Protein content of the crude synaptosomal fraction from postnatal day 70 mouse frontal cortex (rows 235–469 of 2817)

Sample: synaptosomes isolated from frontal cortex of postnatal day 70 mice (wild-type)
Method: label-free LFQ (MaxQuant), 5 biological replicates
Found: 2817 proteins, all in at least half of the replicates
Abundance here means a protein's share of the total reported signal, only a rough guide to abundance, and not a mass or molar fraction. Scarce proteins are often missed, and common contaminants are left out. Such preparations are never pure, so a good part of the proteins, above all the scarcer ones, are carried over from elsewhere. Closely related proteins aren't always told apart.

gene,protein,abundance (ppm),seen_in,annotated_in
Dlg4,Disks large homolog 4,800,5/5,cell membrane and postsynaptic density
Gstm1,Glutathione S-transferase Mu 1,800,5/5,cytoplasm
Rab3c,Ras-related protein Rab-3C,780,5/5,cell membrane
Rab2a,Ras-related protein Rab-2A,780,5/5,endoplasmic reticulum and melanosome
Aldh5a1,"Succinate-semialdehyde dehydrogenase, mitochondrial",780,5/5,mitochondrion
Prkcg,Protein kinase C gamma type,780,5/5,cytoplasm and perinuclear region
Sdhb,"Succinate dehydrogenase [ubiquinone] iron-sulfur subunit, mitochondrial",770,5/5,mitochondrion
Bdh1,"D-beta-hydroxybutyrate dehydrogenase, mitochondrial",760,5/5,mitochondrion
Gstp1/Gstp2,Glutathione S-transferase P 1,750,5/5,cytoplasm and mitochondrion
Arpc4,Actin-related protein 2/3 complex subunit 4,750,5/5,cytoplasm and cytoskeleton
Nipsnap1,Protein NipSnap homolog 1,750,5/5,mitochondrion
Ndufv1,"NADH dehydrogenase [ubiquinone] flavoprotein 1, mitochondrial",750,5/5,mitochondrion
Hspa9,"Stress-70 protein, mitochondrial",750,5/5,mitochondrion and nucleus
Akap5,A-kinase anchor protein 5,750,5/5,postsynaptic recycling endosome membrane and cell projection
Wdr1,WD repeat-containing protein 1,740,5/5,cytoplasm and cytoskeleton
Bcan,Brevican core protein,740,5/5,secreted and extracellular space
Rpl23a,Large ribosomal subunit protein uL23,740,5/5,cytoplasm and nucleus
Pdia3,Protein disulfide-isomerase A3,730,5/5,endoplasmic reticulum and melanosome
Nefm,Neurofilament medium polypeptide,730,5/5,cytoplasm and cytoskeleton
Scamp1,Secretory carrier-associated membrane protein 1,720,5/5,Golgi and recycling endosome membrane
Csrp1,Cysteine and glycine-rich protein 1,720,5/5,nucleus
Gnao1,Guanine nucleotide-binding protein G(o) subunit alpha,720,5/5,cell membrane and membrane
Opcml,Opioid binding protein/cell adhesion molecule-like,720,5/5,
Fscn1,Fascin,720,5/5,cytoplasm and cytosol
Map1a,Microtubule-associated protein 1A,710,5/5,cytoplasm and cytoskeleton
Rab1b,Ras-related protein Rab-1B,710,5/5,cytoplasm and membrane
Rtn1,Reticulon-1,710,5/5,endoplasmic reticulum and Golgi
Septin6,Septin-6,700,5/5,cytoplasm and cytoskeleton
Dlst,"Dihydrolipoyllysine-residue succinyltransferase component of 2-oxoglutarate dehydrogenase complex, mitochondrial",690,5/5,mitochondrion and nucleus
Fis1,Mitochondrial fission 1 protein,690,5/5,mitochondrion and peroxisome
Cyb5b,Cytochrome b5 type B,690,5/5,mitochondrion
Prkar2b,cAMP-dependent protein kinase type II-beta regulatory subunit,680,5/5,cytoplasm and cell membrane
Ndufs5,NADH dehydrogenase [ubiquinone] iron-sulfur protein 5,680,5/5,mitochondrion
Cadm2,Cell adhesion molecule 2,680,5/5,cell membrane and synapse
Ndufa13,NADH dehydrogenase [ubiquinone] 1 alpha subcomplex subunit 13,670,5/5,mitochondrion and nucleus
Phb1,Prohibitin 1,670,5/5,mitochondrion and nucleus
Hsp90b1,Endoplasmin,660,5/5,endoplasmic reticulum and sarcoplasmic reticulum lumen
Septin8,Septin-8,660,5/5,cytoplasm and cytoskeleton
Rhob,Rho-related GTP-binding protein RhoB,660,5/5,late endosome membrane and cell membrane
Ndufa11,NADH dehydrogenase [ubiquinone] 1 alpha subcomplex subunit 11,660,5/5,mitochondrion
Ndufs7,"NADH dehydrogenase [ubiquinone] iron-sulfur protein 7, mitochondrial",660,5/5,mitochondrion
Cplx2,Complexin-2,660,5/5,cytoplasm and cytosol
Vcp,Transitional endoplasmic reticulum ATPase,660,5/5,cytoplasm and cytosol
Pura,Transcriptional activator protein Pur-alpha,660,5/5,nucleus
Pfkm,"ATP-dependent 6-phosphofructokinase, muscle type",660,5/5,cytoplasm and cell projection
Rab7a,Ras-related protein Rab-7a,650,5/5,cytoplasmic vesicle and phagosome membrane
Cend1,Cell cycle exit and neuronal differentiation protein 1,650,5/5,membrane
Ina,Alpha-internexin,640,5/5,
Hint1,Adenosine 5'-monophosphoramidase HINT1,640,5/5,cytoplasm and nucleus
Uba1,Ubiquitin-like modifier-activating enzyme 1,640,5/5,cytoplasm and mitochondrion
Cnrip1,CB1 cannabinoid receptor-interacting protein 1,640,5/5,
Ptprz1,Receptor-type tyrosine-protein phosphatase zeta,640,5/5,cell membrane and secreted
Pdxk,Pyridoxal kinase,640,5/5,cytoplasm and cytosol
Rpl7a,Large ribosomal subunit protein eL8,630,5/5,cytoplasm
Rpsa,Small ribosomal subunit protein uS2,630,5/5,cell membrane and cytoplasm
Bsn,Protein bassoon,630,5/5,cytoplasm and presynaptic active zone
Tagln3,Transgelin-3,620,5/5,
Mog,Myelin-oligodendrocyte glycoprotein,610,5/5,membrane
Gda,Guanine deaminase,610,5/5,
Actr3,Actin-related protein 3,600,5/5,cytoplasm and cytoskeleton
Syngr1,Synaptogyrin-1,600,4/5,cytoplasmic vesicle and secretory vesicle
Ahcyl1,S-adenosylhomocysteine hydrolase-like protein 1,600,5/5,endoplasmic reticulum and cytoplasm
Septin5,Septin,600,5/5,
Tomm70,Mitochondrial import receptor subunit TOM70,600,5/5,mitochondrion
Bsg,Basigin,590,5/5,cell membrane and photoreceptor inner segment
Capza2,F-actin-capping protein subunit alpha-2,590,5/5,
Rtn4,Reticulon-4,590,5/5,endoplasmic reticulum and cell membrane
Mtnd4,NADH-ubiquinone oxidoreductase chain 4,590,5/5,mitochondrion
Gdi2,Rab GDP dissociation inhibitor beta,590,5/5,cytoplasm and membrane
Nefl,Neurofilament light polypeptide,580,5/5,cell projection and axon
Hadha,"Trifunctional enzyme subunit alpha, mitochondrial",580,5/5,mitochondrion
Stip1,Stress-induced-phosphoprotein 1,570,5/5,cytoplasm and nucleus
Palm,Paralemmin-1,570,5/5,cell membrane and cell projection
Hspa12a,Heat shock 70 kDa protein 12A,570,5/5,cytoplasm and nucleus
Rplp0,Large ribosomal subunit protein uL10,570,5/5,nucleus and cytoplasm
Plcb1,"1-phosphatidylinositol 4,5-bisphosphate phosphodiesterase beta-1",560,5/5,nucleus and cytoplasm
Ndufa2,NADH dehydrogenase [ubiquinone] 1 alpha subcomplex subunit 2,560,5/5,mitochondrion
Slc6a11,Sodium- and chloride-dependent GABA transporter 3,560,5/5,cell membrane
Gnaq,Guanine nucleotide-binding protein G(q) subunit alpha,560,5/5,cell membrane and Golgi
Cdc42,Cell division control protein 42 homolog,560,5/5,cell membrane and midbody
Cse1l,Exportin-2,560,5/5,cytoplasm and nucleus
Ddah1,"N(G),N(G)-dimethylarginine dimethylaminohydrolase 1",560,5/5,
Cox5a,"Cytochrome c oxidase subunit 5A, mitochondrial",560,5/5,mitochondrion
Pcmt1,Protein-L-isoaspartate(D-aspartate) O-methyltransferase,550,5/5,cytoplasm and cytosol
Pygb,"Glycogen phosphorylase, brain form",550,5/5,
Actr2,Actin-related protein 2,550,5/5,cytoplasm and cytoskeleton
Ndufb10,NADH dehydrogenase [ubiquinone] 1 beta subcomplex subunit 10,550,5/5,mitochondrion
Atp5mk,"ATP synthase F(0) complex subunit k, mitochondrial",550,5/5,mitochondrion
Dpysl5,Dihydropyrimidinase-related protein 5,550,5/5,cytoplasm
Lgi1,Leucine-rich glioma-inactivated protein 1,550,5/5,secreted and synapse
Napg,Gamma-soluble NSF attachment protein,540,5/5,membrane and Golgi
Nipsnap2,Protein NipSnap homolog 2,540,5/5,mitochondrion and cytoplasm
Plec,Plectin,540,5/5,cytoplasm and cytoskeleton
Dstn,Destrin,540,5/5,
Ctbp1,C-terminal-binding protein 1,540,5/5,cytoplasm and nucleus
Cd81,CD81 antigen,540,5/5,cell membrane and basolateral cell membrane
Lasp1,LIM and SH3 domain protein 1,540,5/5,cytoplasm and cell cortex
Gnai2,Guanine nucleotide-binding protein G(i) subunit alpha-2,530,5/5,cytoplasm and cytoskeleton
Eef2,Elongation factor 2,530,5/5,cytoplasm and nucleus
Hpcal4,Hippocalcin-like protein 4,530,5/5,
Atp6v1c1,V-type proton ATPase subunit C 1,530,5/5,cytoplasmic vesicle and secretory vesicle
Rpl30,Large ribosomal subunit protein eL30,530,5/5,cytoplasm
Pfkp,"ATP-dependent 6-phosphofructokinase, platelet type",530,5/5,cytoplasm
Rpl8,Large ribosomal subunit protein uL2,530,5/5,cytoplasm
Rab11b/Rab11a,Ras-related protein Rab-11B,530,5/5,recycling endosome membrane and cytoplasmic vesicle
Map1b,Microtubule-associated protein 1B,520,5/5,cytoplasm and cytoskeleton
Apoo,MICOS complex subunit Mic26,520,5/5,mitochondrion and endoplasmic reticulum
St13,Hsc70-interacting protein,520,5/5,cytoplasm
Mgst3,"Glutathione S-transferase 3, mitochondrial",520,5/5,mitochondrion
Pclo,Protein piccolo,520,5/5,presynaptic active zone
Kgd4,Alpha-ketoglutarate dehydrogenase component 4,520,5/5,mitochondrion
Slc2a3,"Solute carrier family 2, facilitated glucose transporter member 3",520,5/5,cell membrane and perikaryon
Nherf1,Na(+)/H(+) exchange regulatory cofactor NHE-RF1,520,5/5,cytoplasm and apical cell membrane
Ncdn,Neurochondrin,520,5/5,cytoplasm and cytosol
Rps14,Small ribosomal subunit protein uS11,520,5/5,cytoplasm and nucleus
Ank2,Ankyrin-2,520,5/5,cytoplasm and cytoskeleton
Homer1,Homer protein homolog 1,520,5/5,cytoplasm and postsynaptic density
Cap2,Adenylyl cyclase-associated protein 2,510,5/5,cell membrane
Dync1h1,Cytoplasmic dynein 1 heavy chain 1,510,5/5,cytoplasm and cytoskeleton
Usp5,Ubiquitin carboxyl-terminal hydrolase 5,500,5/5,cytoplasm and stress granule
Ap1b1,AP-1 complex subunit beta-1,500,5/5,cytoplasmic vesicle and clathrin-coated vesicle membrane
Opa1,"Dynamin-like GTPase OPA1, mitochondrial",500,5/5,mitochondrion
Ctnnb1,Catenin beta-1,500,5/5,cytoplasm and nucleus
Ndufs6,"NADH dehydrogenase [ubiquinone] iron-sulfur protein 6, mitochondrial",500,5/5,mitochondrion
Cct2,T-complex protein 1 subunit beta,500,5/5,cytoplasm
Vapb,Vesicle-associated membrane protein-associated protein B,500,5/5,endoplasmic reticulum
Sirt2,NAD-dependent protein deacetylase sirtuin-2,500,5/5,nucleus and cytoplasm
Map1lc3a,Microtubule-associated protein 1 light chain 3 alpha,490,5/5,endomembrane system and cytoplasmic vesicle
Cds2,Phosphatidate cytidylyltransferase 2,490,5/5,endoplasmic reticulum
Acot7,Cytosolic acyl coenzyme A thioester hydrolase,490,5/5,cytoplasm and cytosol
Ndufv2,"NADH dehydrogenase [ubiquinone] flavoprotein 2, mitochondrial",490,5/5,mitochondrion
Mpp2,MAGUK p55 subfamily member 2,490,5/5,cell projection and dendrite
Omg,Oligodendrocyte-myelin glycoprotein,490,5/5,cell membrane
Cct7,T-complex protein 1 subunit eta,490,5/5,cytoplasm
Ogdhl,"2-oxoglutarate dehydrogenase-like, mitochondrial",490,5/5,
Cct3,T-complex protein 1 subunit gamma,490,5/5,cytoplasm
Actg1,"Actin, cytoplasmic 2",480,4/5,cytoplasm and cytoskeleton
Efhd2,EF-hand domain-containing protein D2,480,5/5,membrane raft
Fabp3,"Fatty acid-binding protein, heart",480,5/5,cytoplasm
Cct8,T-complex protein 1 subunit theta,480,5/5,cytoplasm and cytoskeleton
Cltb,Clathrin light chain B,480,5/5,cytoplasmic vesicle membrane and membrane
Atp2b4,Calcium-transporting ATPase,480,5/5,
Dpysl3,Dihydropyrimidinase-related protein 3,480,5/5,cytoplasm and cell projection
Rab10,Ras-related protein Rab-10,480,5/5,cytoplasmic vesicle membrane and Golgi
Tubb6,Tubulin beta-6 chain,480,3/5,cytoplasm and cytoskeleton
Baiap2,BAR/IMD domain-containing adapter protein 2,480,5/5,cytoplasm and membrane
Uqcrh,"Cytochrome b-c1 complex subunit 6, mitochondrial",480,5/5,mitochondrion
Rps16,Small ribosomal subunit protein uS9,470,5/5,cytoplasm and nucleus
Prrt2,Proline-rich transmembrane protein 2,470,5/5,cell membrane and presynaptic cell membrane
Ndufb9,NADH dehydrogenase [ubiquinone] 1 beta subcomplex subunit 9,470,5/5,mitochondrion
Eef1b,Elongation factor 1-beta,470,5/5,
Wasf1,Actin-binding protein WASF1,470,5/5,cytoplasm and cytoskeleton
Pafah1b1,Platelet-activating factor acetylhydrolase IB subunit beta,470,5/5,cytoplasm and cytoskeleton
Crip2,Cysteine-rich protein 2,470,5/5,
Rpl22,Large ribosomal subunit protein eL22,470,5/5,cytoplasm
Atp2b2,Plasma membrane calcium-transporting ATPase 2,470,5/5,cell membrane and apical cell membrane
Rpl7,Large ribosomal subunit protein uL30,460,5/5,cytoplasm
Rpl11,Large ribosomal subunit protein uL5,460,5/5,nucleus and nucleolus
Actr1b,Beta-centractin,460,5/5,cytoplasm and cytoskeleton
Rps8,Small ribosomal subunit protein eS8,460,5/5,cytoplasm and membrane
Rps18,Small ribosomal subunit protein uS13,460,5/5,cytoplasm
Ptges3,Prostaglandin E synthase 3,460,5/5,cytoplasm
Ndufs8,"NADH dehydrogenase [ubiquinone] iron-sulfur protein 8, mitochondrial",460,5/5,mitochondrion
Mtx2,Metaxin-2,460,5/5,mitochondrion
Ak1,Adenylate kinase isoenzyme 1,460,5/5,cytoplasm
Rps3a,Small ribosomal subunit protein eS1,460,5/5,cytoplasm and nucleus
Gnb5,Guanine nucleotide-binding protein subunit beta-5,450,5/5,membrane
Rps3,Small ribosomal subunit protein uS3,450,5/5,cytoplasm and nucleus
Psma5,Proteasome subunit alpha type-5,450,5/5,cytoplasm and nucleus
Slc32a1,Vesicular inhibitory amino acid transporter,450,5/5,cytoplasmic vesicle membrane and presynapse
Add2,Beta-adducin,450,5/5,cytoplasm and cytoskeleton
Acly,ATP-citrate synthase,450,5/5,cytoplasm and cytosol
Agk,"Acylglycerol kinase, mitochondrial",450,5/5,mitochondrion
Cand1,Cullin-associated NEDD8-dissociated protein 1,440,5/5,cytoplasm and nucleus
Eif4a2,Eukaryotic initiation factor 4A-II,440,5/5,
C1qbp,"Complement component 1 Q subcomponent-binding protein, mitochondrial",440,5/5,mitochondrion and nucleus
Hspa4,Heat shock 70 kDa protein 4,440,5/5,cytoplasm
Synpo,Synaptopodin,440,5/5,cytoplasm and cytoskeleton
Ndufa12,NADH dehydrogenase [ubiquinone] 1 alpha subcomplex subunit 12,430,5/5,mitochondrion
Ctsd,Cathepsin D,430,5/5,lysosome and melanosome
Lxn,Latexin,430,5/5,cytoplasm
Pde2a,"cGMP-dependent 3',5'-cyclic phosphodiesterase",430,5/5,cytoplasm and mitochondrion
Echs1,"Enoyl-CoA hydratase, mitochondrial",430,5/5,mitochondrion
Mal2,Protein MAL2,420,5/5,cell membrane and apical cell membrane
Mapk1,Mitogen-activated protein kinase 1,420,5/5,cytoplasm and cytoskeleton
Pck2,"Phosphoenolpyruvate carboxykinase [GTP], mitochondrial",420,5/5,mitochondrion
Mif,Macrophage migration inhibitory factor,420,5/5,secreted and cytoplasm
Nme1,Nucleoside diphosphate kinase A,420,5/5,cytoplasm and nucleus
Prkcb,Protein kinase C beta type,410,5/5,cytoplasm and nucleus
Necap1,Adaptin ear-binding coat-associated protein 1,410,5/5,cytoplasmic vesicle and clathrin-coated vesicle membrane
Phf24,PHD finger protein 24,410,5/5,
Map2k1,Dual specificity mitogen-activated protein kinase kinase 1,410,5/5,cytoplasm and cytoskeleton
Tspan7,Tetraspanin-7,410,5/5,membrane
Gprin1,G protein-regulated inducer of neurite outgrowth 1,410,5/5,cell membrane and cell projection
Dynll2,"Dynein light chain 2, cytoplasmic",410,5/5,cytoplasm and cytoskeleton
Dnajc6,Auxilin,410,5/5,cytoplasmic vesicle and clathrin-coated vesicle
Camk2d,Calcium/calmodulin-dependent protein kinase type II subunit delta,410,5/5,cell membrane and sarcolemma
Rala,Ras-related protein Ral-A,410,5/5,cell membrane and cleavage furrow
Nceh1,Neutral cholesterol ester hydrolase 1,410,5/5,cell membrane and microsome
Rpl12,Large ribosomal subunit protein uL11,410,5/5,cytoplasm
Marcks,Myristoylated alanine-rich C-kinase substrate,400,5/5,cell membrane and cytoplasm
Hmgb1,High mobility group protein B1,400,5/5,nucleus and cytoplasm
Dpysl4,Dihydropyrimidinase-related protein 4,400,5/5,cytoplasm
Pcp4,Calmodulin regulator protein PCP4,400,5/5,
Myo5a,Unconventional myosin-Va,400,5/5,
Arpc2,Actin-related protein 2/3 complex subunit 2,400,5/5,cytoplasm and cytoskeleton
Ndufb7,NADH dehydrogenase [ubiquinone] 1 beta subcomplex subunit 7,400,5/5,mitochondrion
Sfxn5,Sideroflexin-5,400,5/5,mitochondrion
Arpc3,Actin-related protein 2/3 complex subunit 3,390,5/5,cytoplasm and cytoskeleton
Vps35,Vacuolar protein sorting-associated protein 35,390,5/5,cytoplasm and membrane
Ran,GTP-binding nuclear protein Ran,390,5/5,nucleus and cytoplasm
Sfxn1,Sideroflexin-1,390,5/5,mitochondrion
Otub1,Ubiquitin thioesterase OTUB1,390,5/5,cytoplasm
Cct5,T-complex protein 1 subunit epsilon,390,5/5,cytoplasm and cytoskeleton
Napa,Alpha-soluble NSF attachment protein,390,5/5,cell membrane
Prdx4,Peroxiredoxin-4,390,5/5,cytoplasm and endoplasmic reticulum
Sh3glb2,Endophilin-B2,390,5/5,cytoplasm
Oxr1,Oxidation resistance protein 1,390,5/5,mitochondrion and nucleus
Adam23,Disintegrin and metalloproteinase domain-containing protein 23,390,5/5,cell membrane and secreted
Eif4h,Eukaryotic translation initiation factor 4H,390,5/5,cytoplasm and perinuclear region
Vdac2,Non-selective voltage-gated ion channel VDAC2,380,5/5,mitochondrion and membrane
Rab5c,Ras-related protein Rab-5C,380,5/5,cell membrane and early endosome membrane
Auh,"Methylglutaconyl-CoA hydratase, mitochondrial",380,5/5,mitochondrion
Rpl14,Large ribosomal subunit protein eL14,380,5/5,cytoplasm
Stmn1,Stathmin,380,5/5,cytoplasm and cytoskeleton
Tmod2,Tropomodulin-2,380,5/5,cytoplasm and cytoskeleton
Taldo1,Transaldolase,380,5/5,nucleus and cytoplasm
Stx12,Syntaxin-12,380,5/5,endosome membrane and Golgi
Gpd1l,Glycerol-3-phosphate dehydrogenase 1-like protein,380,5/5,cytoplasm
Ctsb,Cathepsin B,380,5/5,lysosome and melanosome
Rpl27,Large ribosomal subunit protein eL27,380,5/5,cytoplasm and cytosol
Rpl5,Large ribosomal subunit protein uL18,380,5/5,cytoplasm and nucleus
Tpt1,Translationally-controlled tumor protein,380,5/5,cytoplasm
Rps4x,Small ribosomal subunit protein eS4,380,5/5,cytoplasm and nucleus
Aqp4,Aquaporin-4,380,5/5,cell membrane and basolateral cell membrane